**ROHU_016824 – Lamin-A-like protein in Labeo rohita**

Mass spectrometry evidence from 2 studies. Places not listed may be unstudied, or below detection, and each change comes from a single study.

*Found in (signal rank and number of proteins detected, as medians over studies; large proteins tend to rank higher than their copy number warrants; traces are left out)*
- intestine	#110 of 2000 (1 study)
- kidney (Labeo rohita with Edwardsiella tarda)	#140 of 660 (1 study)
- kidney	#190 of 820 (1 study)